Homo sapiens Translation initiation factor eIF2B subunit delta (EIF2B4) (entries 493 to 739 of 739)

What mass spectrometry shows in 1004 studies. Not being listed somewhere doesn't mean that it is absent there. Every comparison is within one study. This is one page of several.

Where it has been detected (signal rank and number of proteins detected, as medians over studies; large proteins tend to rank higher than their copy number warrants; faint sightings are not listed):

- fibroblasts; #3000 of 6800 (5 studies, 2000 to 3500)
- MCF7 and T47D cells; #3100 of 7400 (1 study)
- macrophages; #2200 of 3600 (2 studies, 1900 to 2400)
- 2102Ep cells; #2000 of 3200 (1 study)
- jejunal mucosa; #2900 of 6400 (1 study)
- colorectal adenoma; #2600 of 5200 (2 studies, 2100 to 3200)
- colon cancer cells; #2800 of 6100 (1 study)
- ALL-SIL cells; #2100 of 3300 (1 study)
- Hep3B2.1-7 cells; #3000 of 6600 (1 study)
- ML-2 cells; #2800 of 5800 (1 study)
- 3D bone model; #2100 of 3300 (1 study)
- lung; #2700 of 5300 (6 studies, 1600 to 3600)
- CD3+ T cells; #2000 of 3100 (1 study)
- peripheral blood mononuclear cells; #2900 of 6100 (4 studies, 2500 to 3400)
- liver; #2600 of 4900 (14 studies, middle half 2100 to 2900)
- coronary artery smooth muscle cells; #2300 of 3800 (1 study)
- KARPAS-45 cells; #2100 of 3400 (1 study)
- hematopoietic stem cells; #2200 of 3500 (1 study)
- MOLT-16 cells; #2100 of 3400 (1 study)
- ECRF24 cells; #2100 of 3300 (1 study)
- A549 cells (Homo sapiens with Severe acute respiratory syndrome coronavirus 2); #2500 of 4500 (3 studies, 1900 to 2900)
- HCC1937 cells; #2400 of 4100 (1 study)
- high-grade glioma; #2500 of 4600 (1 study)
- bronchial epithelial cells (Homo sapiens with Severe acute respiratory syndrome coronavirus 2); #2700 of 5400 (1 study)
- dermal lymphatic endothelial cells; #2500 of 4600 (1 study)
- HMC3 cells; #3300 of 8100 (2 studies, 2100 to 4600)
- skull; #2400 of 4200 (2 studies, 1600 to 3300)
- iPSC-derived astrocytes (Homo sapiens with JC polyomavirus); #3200 of 7600 (1 study)
- pelvis bone marrow; #2800 of 5500 (1 study)
- MelJuSo cells; #2700 of 5000 (2 studies, 2400 to 2900)
- prefrontal cortex; #3500 of 8500 (1 study)
- OE19 cells; #2100 of 3200 (1 study)
- RPTEC/TERT1 cells; #2400 of 4000 (1 study)
- H9 embryonic stem cells; #2500 of 4600 (1 study)
- intestinal organoid monolayers (Homo sapiens with microbial community); #3000 of 6300 (1 study)
- brown adipocytes; #2100 of 3100 (1 study)
- cardiac microtissue; #2200 of 3300 (1 study)
- soleus muscle; #2300 of 3600 (1 study)
- SNU-423 cells; #3100 of 6600 (1 study)
- bronchial epithelial cells (Homo sapiens with Severe acute respiratory syndrome-related coronavirus); #2800 of 5400 (1 study)
- HMEC-1 cells; #2200 of 3300 (1 study)
- CD34+ bone marrow cells; #2500 of 4100 (1 study)
- blood platelets; #2500 of 4100 (1 study)
- craniopharyngioma; #2800 of 5300 (1 study)
- NLF cells; #2300 of 3600 (1 study)
- naive T cells; #2900 of 5400 (1 study)
- perirhinal cortex; #2700 of 4900 (1 study)
- tonsil; #2800 of 5000 (1 study)
- cerebellum; #2400 of 3800 (2 studies, 2400 to 2500)
- bronchoalveolar lavage fluid; #2700 of 4600 (1 study)
- HFFF-TERT fibroblasts (Homo sapiens with human cytomegalovirus); #3000 of 5800 (1 study)
- pancreatic duct-like organoids; #2800 of 5200 (2 studies, 2400 to 3300)
- entorhinal cortex; #2800 of 4800 (1 study)
- RPE1 cells; #2800 of 5100 (2 studies, 2500 to 3200)
- iPSC-derived midbrain progenitor cells; #3200 of 6700 (1 study)
- dentate gyrus; #2800 of 4900 (1 study)
- BT40 cells; #2700 of 4600 (1 study)
- stem cell-derived islets; #2700 of 4700 (1 study)
- LM3 cells; #2900 of 5300 (1 study)
- choroid plexus organoids; #3200 of 6300 (1 study)
- pluripotent stem cell-derived neurons; #2600 of 4100 (1 study)
- transplanted colon organoids; #2700 of 4700 (1 study)
- C-28/I2 cells; #2500 of 3800 (1 study)
- C3A cells; #2400 of 3400 (1 study)
- substantia nigra; #2900 of 5000 (2 studies, 2800 to 3000)
- RH36 cells; #2700 of 4300 (1 study)
- HaCaT cells (Homo sapiens with Human alphaherpesvirus 1); #3100 of 5800 (1 study)
- thoracic aorta; #3400 of 6800 (1 study)
- SEM cells; #3700 of 8100 (1 study)
- hippocampus; #2800 of 4700 (2 studies)
- A549-ACE2 cells; #3100 of 5700 (3 studies, 2100 to 3300)
- memory T cells; #3100 of 5500 (1 study)
- urinary bladder; #2800 of 4600 (1 study)
- white matter; #3400 of 6900 (1 study)
- CD4+ CAR-T cells; #3000 of 5100 (1 study)
- iPSC-derived midbrain dopaminergic neurons; #3400 of 6800 (2 studies, 2500 to 4400)
- heart; #2700 of 4300 (2 studies, 2700 to 2800)
- LS1034 cells; #3700 of 7900 (1 study)
- renal proximal tubular epithelial cells (Homo sapiens with BK polyomavirus); #3700 of 7500 (1 study)
- jejunal enterocytes; #3300 of 6200 (1 study)
- brainstem; #2700 of 4000 (1 study)
- colon mucosa; #3000 of 4900 (1 study)
- temporal cortex; #2900 of 4800 (2 studies, 2400 to 3500)
- PEO1 cells; #3400 of 6300 (1 study)
- intermediate monocytes; #2700 of 4100 (1 study)
- astrocytes; #3000 of 4800 (2 studies, 2200 to 3800)
- iPSC-derived myoblasts; #3200 of 5700 (1 study)
- LGG275 astrocytoma cells; #3100 of 5300 (1 study)
- CA1 region of hippocampus; #3200 of 5300 (1 study)
- T2 cells; #3000 of 4700 (1 study)
- MEL202 R625G-DEG cells; #3900 of 7900 (1 study)
- stem cell-derived cerebral organoids; #3200 of 5600 (1 study)
- interventricular septum; #3200 of 5400 (1 study)
- A549-ACE2 cells (Homo sapiens with Severe acute respiratory syndrome coronavirus 2); #3300 of 5700 (3 studies, 2000 to 3300)
- A549-ACE2 cells (Homo sapiens with Severe acute respiratory syndrome-related coronavirus); #3300 of 5700 (1 study)
- rectal cancer; #2800 of 4000 (1 study)
- renal proximal tubular epithelial cells; #3800 of 7500 (1 study)
- iPSC-derived retinal pigment epithelium; #3800 of 7600 (1 study)
- OKF6/TERT1 cells; #2900 of 4100 (1 study)
- HLE-B3 cells; #3000 of 4600 (1 study)
- colorectal tumor; #3500 of 6100 (3 studies, 2500 to 3900)
- skull bone marrow; #3000 of 4300 (1 study)
- fibroblasts (Homo sapiens with Human betaherpesvirus 5); #3800 of 6900 (1 study)
- HEK293T cells (Homo sapiens with Severe acute respiratory syndrome coronavirus 2); #3300 of 5200 (1 study)
- urothelial cells; #4000 of 7500 (1 study)
- pluripotent stem cells; #3400 of 5600 (1 study)
- CD4+CCR6+ T cells; #3200 of 5000 (1 study)
- hESC-derived organoids; #3900 of 7200 (1 study)
- brain organoids (Homo sapiens with Oropouche virus); #3400 of 5200 (1 study)
- bile duct; #3200 of 4600 (1 study)
- urothelial cells (Homo sapiens with BK polyomavirus); #4100 of 7500 (1 study)
- blood neutrophils; #3400 of 5000 (1 study)
- pelvis; #3500 of 5400 (1 study)
- anterior lens capsule; #3600 of 5500 (1 study)
- mammary xenograft tumor (Homo sapiens with Mus musculus); #4400 of 8100 (1 study)
- cultured adipocytes; #3900 of 6000 (1 study)
- myocardium; #4000 of 6000 (1 study)

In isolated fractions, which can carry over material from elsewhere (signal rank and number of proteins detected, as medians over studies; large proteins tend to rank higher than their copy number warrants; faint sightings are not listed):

- HEK293 cells, polysome fractions 11-20; #180 of 2300 (1 study)
- HEK293 cells, polysome fractions 9-10; #460 of 2900 (1 study)
- rhabdomyosarcoma cells, membranes; #860 of 4500 (1 study)
- Jurkat cells, extracellular vesicles; #840 of 3600 (1 study)
- IMR-90 cells, insoluble fraction; #1200 of 7300 (1 study)
- HEK293 cells, cytosol; #930 of 3500 (1 study)
- HEK293F cells, cytoplasm; #1300 of 5700 (1 study)
- K562 cells, NP-40-soluble fraction; #1300 of 5400 (1 study)
- NGP cells, plasma membrane; #1400 of 5500 (1 study)
- MDA-MB-231 cells, cytosol; #1200 of 4200 (1 study)
- engineered vascular tissue, ECM-enriched extract (guanidine); #1800 of 7800 (1 study)
- angular gyrus, sarkosyl-insoluble fraction; #1800 of 7500 (1 study)
- fibroblasts, cytosol (Homo sapiens with Murine respirovirus); #1700 of 5900 (1 study)
- fibroblasts, cytosol; #1700 of 6100 (1 study)

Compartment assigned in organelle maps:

- cytosol; NCI-H1568 cells, NCI-H2009 cells, NCI-H727 cells
- proteasome; U2OS cells, A549 cells

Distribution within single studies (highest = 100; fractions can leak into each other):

- thyroid cancer cells 100, haematopoietic and lymphoid cancer cell lines 78, pleura cancer cell lines 72, kidney cancer cell lines 71, down to upper aerodigestive tract cancer cell lines 42
- SK-BR-3 cells 100, HCC1954 cells 74, MCF7 cells 71, HCC1937 cells 68, down to BT-549 cells 49
- BEL-1 cells cell surface 100, EBV B lymphoblastoid cells cell surface 95, BV-173 cells cell surface 90, RS4;11 cells cell surface 81, down to SUP-B15 cells cell surface 28
- HEL92.1.7 cells 100, KG-1 cells 88, U-937 cells 87, SET-2 cells 84, down to ML-2 cells 46
- fractions of trophectoderm stem cells: nanovesicles 100, whole 32, extracellular vesicles 28
- U2OS cells 100, HEK293T cells 59, HCT116 cells 58, RPE1 cells 54
- HuH-6 cells 100, HepG2 cells 95, HuH-1 cells 92, PLC/PRF/5 cells 82, down to PH5CH hepatocytes 47
- MIA PaCa-2 cells 100, Panc 10.05 cells 90, PANC-1 cells 69, HPAC cells 61, down to AsPC-1 cells 55
- Huh-6 cells 100, HepG2 cells 94, HuH-1 cells 92, PLC/PRF/5 cells 82, down to PH5CH-LTm cells 35
- fractions of neural stem cells: cytosol 100, whole 84, nucleus 34
- fractions of HEK293T cells: microsomes 100, whole 99, REEP5-positive ER membrane vesicles 47
- fractions of MDA-MB-231 cells: small extracellular vesicles 100, blebbisomes 76, motile vesicles 41, large extracellular vesicles 29

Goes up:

- PeS-9 (4 µM, 48 h) vs DMSO vehicle — human 22Rv1 prostate cancer cells — 2× (n=3)
- SARS-CoV-2 infection (24 h) vs mock — human Calu-3 cells — 1.5× (n=3)
- 48 h after BCR stimulation vs before stimulation — primary chronic lymphocytic leukemia B cells from peripheral blood of patients, cultured ex vivo — 1.7× (n=6)
- 96 h after BCR stimulation vs before stimulation — primary chronic lymphocytic leukemia B cells from peripheral blood of patients, cultured ex vivo — 1.8× (n=6)
- abasic-modified miR-34a vs negative control siRNA — human HEK293T cells — 2.1× (n=5)
- day 7 of neuronal induction vs undifferentiated iPSCs — human iPSC-derived cells carrying doxycycline-inducible NGN2, cultured feeder-free — 1.6× (n=3)
- day 14 of neuronal induction vs undifferentiated iPSCs — human iPSC-derived cells carrying doxycycline-inducible NGN2, cultured feeder-free — 1.6× (n=3)
- day 14 of neuronal differentiation vs undifferentiated iPSCs — human KOLF2.1J iPSCs differentiated into neurons in culture — 1.6× (n=5)
- day 21 of neuronal differentiation vs undifferentiated iPSCs — human KOLF2.1J iPSCs differentiated into neurons in culture — 1.6× (n=5)
- day 28 of neuronal differentiation vs undifferentiated iPSCs — human KOLF2.1J iPSCs differentiated into neurons in culture — 1.7× (n=5)
- day 4 of differentiation vs day 0 iPSCs — human Ff-I01 iPSCs differentiated into hepatocyte-like cells in 2D culture — 1.4× (n=2)
- differentiation day 4 (96 h) vs proliferating myoblasts (day -1) — immortalized human KM155C25 skeletal muscle satellite cells — 1.3× (n=3)
- MDA-MB-231 triple-negative breast cancer cells vs non-tumorigenic MCF-10A cells — human MDA-MB-231 breast cancer cells vs human MCF-10A breast epithelial cells — 1.5× (n=9)
- day 10 vs day 1 of differentiation, without IGF1 — primary human myotubes differentiated in culture from skeletal muscle myoblasts in serum-free medium — 1.6× (n=4)
- day 10 vs day 1 of differentiation, with IGF1 — primary human myotubes differentiated in culture from skeletal muscle myoblasts in serum-free medium — 1.6× (n=4)

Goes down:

- BT-549 triple-negative breast cancer cells vs non-tumorigenic MCF-10A cells — human BT-549 breast cancer cells vs human MCF-10A breast epithelial cells — 1.6× (n=9)
- RS-35d (20 µM, 24 h) vs DMSO vehicle — human BxPC-3 pancreatic ductal adenocarcinoma cells — 3× (n=3)
- STM METTL3 inhibitor vs DMSO — cultured human cells — 1.3× (n=4)
- neoplastic parenchyma vs histologically healthy acinar parenchyma — microdissected parenchymal regions of pancreas from pancreatic ductal adenocarcinoma patients — 3.1× (n=9)
- chronic heat stress 39 °C for 4 days vs 37 °C, wild type — human HEK293T cells — 1.7× (n=3)
- cysteine-free medium vs complete medium (24 h) — human HEK293T cells — 1.5× (n=4)
- day 11 vs day 7 of culture — human hematopoietic stem cells cultured ex vivo — 2.9× (n=4)
- day 12 of hepatogenic differentiation vs day 0 undifferentiated — human induced pluripotent stem cells undergoing hepatogenic differentiation — 2.3× (n=4)
- narciclasine (24 h) vs DMSO — human HMC3 microglial cells — 2.4× (n=3)
- day 1 vs day 0 of neuronal differentiation — H9 human embryonic stem cells differentiating into induced neurons by NGN2 induction — 1.6× (n=2)
- day 2 vs day 0 of neuronal differentiation — H9 human embryonic stem cells differentiating into induced neurons by NGN2 induction — 1.6× (n=2)
- day 4 vs day 0 of neuronal differentiation — H9 human embryonic stem cells differentiating into induced neurons by NGN2 induction — 1.4× (n=2)
- day 6 vs day 0 of neuronal differentiation — H9 human embryonic stem cells differentiating into induced neurons by NGN2 induction — 1.5× (n=2); this study has 3 more such comparisons
- pro-fibrotic conditions (no bFGF, higher seeding density) vs control (bFGF) — decellularized extracellular matrix deposited by iPSC-derived cardiac fibroblasts — 2.1× (n=3)
- day 13 of differentiation vs day 0 iPSCs — human Ff-I01 iPSCs differentiated into hepatocyte-like cells in 2D culture — 1.3× (n=3)
- day 17 of differentiation vs day 0 iPSCs — human Ff-I01 iPSCs differentiated into hepatocyte-like cells in 2D culture — 1.8× (n=2)
- MYLIP knockdown vs non-targeting control — lysosomes isolated by Lyso-IP from human K562 CRISPRi cells (total lysosomal extract) — 1.4× (n=3)
- pancreatoblastoma vs normal — formalin-fixed paraffin-embedded pancreas tissue from people — 1.6× (n=9)
- pancreatic ductal adenocarcinoma vs normal — formalin-fixed paraffin-embedded pancreas tissue from people — 3.6× (n=9)
- 500 nM brequinar (7 days) vs DMSO — human PaTu-8902 pancreatic cancer cells — 1.5× (n=3)
- 5 uM brequinar (7 days) vs DMSO — human PaTu-8902 pancreatic cancer cells — 1.3× (n=3)
- long-term zinc treatment vs untreated — human PC-3 prostate cancer cells — 1.7× (n=3)
- signet ring carcinoma cells vs non-cancerous epithelial cells — laser-microdissected cells from formalin-fixed prostate tissue of a patient with signet ring cell carcinoma — 1.7× (n=3)
- periprosthetic joint infection vs non-infectious arthroplasty failure — sonicate fluid from arthroplasty components removed at revision surgery from people — 1.5× (n=24)
- FB23-2 (8 µM, 24 h) vs DMSO — patient-derived SU-DIPGXIII diffuse midline glioma cells — quantified only in DMSO control (n=3)
- oxaliplatin vs untreated, both with OGT knockdown — human SW620 colorectal cancer cells — 7.3× (n=3)

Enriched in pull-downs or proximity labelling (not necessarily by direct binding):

- 45S rRNA FISH+ labeling vs control — streptavidin pull-downs of biotinylated proteins from fixed human cultured cells — quantified only in 45S rRNA FISH+ (n=3)
- LNA phosphorothioate SSO pull-down vs beads alone — streptavidin bead pull-downs from lysates of differentiated human KM571 muscle cells — 19× (n=3)
- 2'MOE phosphorothioate SSO pull-down vs beads alone — streptavidin bead pull-downs from lysates of differentiated human KM571 muscle cells — 9.4× (n=3)
- tcDNA phosphorothioate SSO pull-down vs beads alone — streptavidin bead pull-downs from lysates of differentiated human KM571 muscle cells — 13× (n=3)
- tcDNA TSB-C1 pull-down vs beads alone — streptavidin bead pull-downs from lysates of differentiated human KM571 muscle cells — 13× (n=3)
- tcDNA TSB-T3 pull-down vs beads alone — streptavidin bead pull-downs from lysates of differentiated human KM571 muscle cells — 14× (n=3)
- BirA*-ARGLU1 pull-down vs BirA* alone, both vehicle-treated — BioID streptavidin pull-downs of BirA*-ARGLU1 from human Flp-In T-REx 293 cells vs streptavidin pull-downs of BirA* control from human Flp-In T-REx 293 cells — 150× (n=2)
- BirA*-GR pull-down vs BirA* alone, both vehicle-treated — BioID streptavidin pull-downs of BirA*-GR from human Flp-In T-REx 293 cells vs streptavidin pull-downs of BirA* control from human Flp-In T-REx 293 cells — 7.4× (n=2)
- ADAR1 p150 wild-type bait vs GFP control bait, no interferon — tagged-bait pull-downs from human Flp-In T-REx 293 cells — 5.9× (n=2)
- ADAR1 p150 EAA mutant bait vs GFP control bait, no interferon — tagged-bait pull-downs from human Flp-In T-REx 293 cells — 5.1× (n=3)
- RNA1.2 sense probe vs antisense probe — lncRNA RAP-MS pull-downs from human foreskin fibroblasts lytically infected with HCMV Toledo — quantified only in RNA1.2 sense (n=2)
- wild-type Sec61b pull-down vs control pull-down — Sec61b pull-downs from human HEK293 cells — 6× (n=2)
- wild-type Sec61b pull-down with ER stress-inducing drug vs control pull-down — Sec61b pull-downs from human HEK293 cells — 6.5× (n=2)
- wild-type FUBI-eS30-StHA pull-down vs HASt-GFP pull-down — StrepTactin pull-downs from human HEK293 Flp-In T-REx cells — quantified only in FUBI-eS30 WT (n=3)
- G74V FUBI-eS30-StHA pull-down vs HASt-GFP pull-down — StrepTactin pull-downs from human HEK293 Flp-In T-REx cells — quantified only in G74V mutant (n=3)
- BioID2-RPA1 pull-down vs parental cells without bait, untreated — streptavidin pull-downs of biotinylated proteins from human HEK293 Flp-In T-REx cells — quantified only in RPA1 untreated (n=3)
- APEX2-ULK1 vs APEX2 alone, both with FIP200 siRNA — APEX2 proximity-labelling streptavidin pull-downs from human HEK293 Flp-In T-REx cells — 2.7× (n=3)
- anti-AAK1 IP from wild-type vs AAK1 knockout cells — anti-AAK1 immunoprecipitates from human hTERT RPE1 cells — 5.7× (n=4)
- CDK5RAP2 pull-down vs no-antibody control, DMSO-treated — centrosome-bait immunoprecipitates from iPSC-derived human neural stem cells (day 15) — quantified only in CDK5RAP2 DMSO (n=4)
- CDK5RAP2 pull-down vs no-antibody control, both nocodazole-treated — centrosome-bait immunoprecipitates from iPSC-derived human neural stem cells (day 15) — quantified only in CDK5RAP2 nocodazole (n=4)
- CDK5RAP2 pull-down vs no-antibody control — centrosome-bait immunoprecipitates from iPSC-derived human neurons (day 40) — quantified only in CDK5RAP2 (n=4)
- STAT1-TurboID vs TurboID-GFP, both with IFN-α2 for 120 min — streptavidin pull-downs of biotinylated proteins from human MRC-5/hTERT lung fibroblasts expressing TurboID fusions — quantified only in STAT1 120 min (n=3)
- TMEM9B-AS1 RNA pull-down vs negative control RNA pull-down — RNA pull-downs from differentiated primary human skeletal muscle myotubes — quantified only in TMEM9B-AS1 RNA (n=3)
- V5-CT45 pull-down vs V5 alone — anti-V5 pull-downs from human OVCAR5 ovarian cancer cells — quantified only in OVCAR5 V5-CT45 (n=3)
- GFP-FAM111A wild type with doxycycline vs no doxycycline — GFP-Trap pull-downs from human U2OS cells with doxycycline-inducible GFP-FAM111 constructs — 2.7× (n=3)
- YFP-PML pull-down vs wild-type control pull-down, both untreated — anti-GFP nanobody pull-downs from nuclear extracts of human U2OS cells — 2.2× (n=4)
- YFP-PML pull-down vs wild-type control pull-down, both treated with 1 uM arsenic for 2 h — anti-GFP nanobody pull-downs from nuclear extracts of human U2OS cells — 2.6× (n=4)

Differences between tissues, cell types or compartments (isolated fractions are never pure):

- immune-enriched vs tumor-enriched cellular neighborhood — archival FFPE triple-negative breast cancer tissue, laser-microdissected cellular neighborhoods — 1.7× lower (n=4)
- nucleus vs cytosol, resting cells — Homo sapiens CD4+ T cells — 12× lower (n=3)
- membrane/organelle fraction vs cytosol, resting cells — Homo sapiens CD4+ T cells — 4.9× lower (n=3)
- nuclear fraction vs cytoplasmic fraction — Homo sapiens HEK293F cells — 6.9× lower (n=4)
- HepG2 cells vs PH5CH hepatocytes — Homo sapiens — 2× higher (n=3)
- hiPS cells vs HEK293 cells, both carrying inducible KRAB-dCas9 — Homo sapiens — 1.9× lower (n=3)
- KURAMOCHI vs OVSAHO cells — Homo sapiens — 1.5× lower (n=6)
- KURAMOCHI vs CAOV3 cells — Homo sapiens — 1.6× lower (n=6)
- MoVes vs small EVs — extracellular vesicles from human MDA-MB-231 breast cancer cells — 2.3× lower (n=3)
- nucleus vs whole cell input — human neural stem cells — 2.3× lower (n=4)
- nucleus vs cytosol — human neural stem cells — 2.9× lower (n=4)
- PC3 vs 22RV1 cells, both vehicle controls in full medium — Homo sapiens — 3.9× higher (n=2)
- extruded nanovesicles vs whole cell lysate — Homo sapiens trophectoderm stem cells — 2.5× higher (n=5)

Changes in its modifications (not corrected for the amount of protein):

- S12 phosphorylation (Q9UI10): vvDD-IL2 vaccinia virus infection vs mock — human PANC-1 pancreatic carcinoma cells — 2.9× higher (n=4)
- S130 phosphorylation (Q9UI10): CT45 siRNA vs control siRNA, untreated — human 59M ovarian cancer cells — 4.4× higher (n=4)
- S130 phosphorylation (Q9UI10): MRTX1257 (24 h) vs DMSO — human MIA PaCa-2 pancreatic cancer cells — 1.5× lower (n=4)
- S130 phosphorylation (Q9UI10): cisplatin for 24 h vs untreated, V5-CT45 cells — human OVCAR5 ovarian cancer cells — 1.7× lower (n=4)
- S130 phosphorylation (Q9UI10): vvDD-IL2 vaccinia virus infection vs mock — human PANC-1 pancreatic carcinoma cells — 1.6× lower (n=4)
- S130 phosphorylation (Q9UI10): LB-100 (4 µM, 12 h) vs untreated — human SW-480 colorectal adenocarcinoma cells — 2.3× higher (n=4)
- S130 phosphorylation (Q9UI10): MRTX1257 (72 h) vs DMSO — human SW837 colorectal cancer cells — 1.7× lower (n=4)
- S191 phosphorylation (Q9UI10): 10% serum (10 min) vs untreated — human BT-474 cells — 1.6× lower (n=4)
- S191 phosphorylation (Q9UI10): GLP-1 (100 nM) vs buffer with 10 mM glucose — human pancreatic islets from an organ donor — 5.6× lower (n=4)
- T137 phosphorylation (Q9UI10): 10% serum (10 min) vs untreated — human cardiac myocytes (HCM) in culture — 23× higher (n=4)
- T137 phosphorylation (Q9UI10): 10% serum (10 min) vs untreated — human ML-1 cells — 3.5× higher (n=4)
- T137 phosphorylation (Q9UI10): USP7 inhibitor (4 h) vs untreated — human retinal pigment epithelial cells — 1.6× higher (n=2)
- T137 phosphorylation (Q9UI10): okadaic acid vs untreated — human retinal pigment epithelial cells — 2.9× higher (n=3)
- T86 phosphorylation (Q9UI10): 10% serum (10 min) vs untreated — human cardiac myocytes (HCM) in culture — 4.3× higher (n=4)
- T86 phosphorylation (Q9UI10): 10% serum (10 min) vs untreated — human DLD-1 cells — 2× higher (n=4)
- T86 phosphorylation (Q9UI10): 10% serum (10 min) vs untreated — human ML-1 cells — 2.6× higher (n=4)
- T86 phosphorylation (Q9UI10): vvDD-IL2 vaccinia virus infection vs mock — human PANC-1 pancreatic carcinoma cells — 1.4× lower (n=4)
- T86 phosphorylation (Q9UI10): okadaic acid vs untreated — human retinal pigment epithelial cells — 2.4× higher (n=3)
- T86 phosphorylation (Q9UI10): DYRK1B-SFB overexpression (doxycycline, 36 h) vs DYRK1B control line — human RPE1 epithelial cells — 3.1× lower (n=2)
- T86 phosphorylation (Q9UI10): MRTX1257 (72 h) vs DMSO — human SW837 colorectal cancer cells — 1.3× lower (n=4)
- Y147 phosphotyrosine (Q9UI10): BTK L528W vs wild-type BTK, both DMSO-treated — human TMD8 lymphoma cells expressing BTK — 1.5× lower (n=2)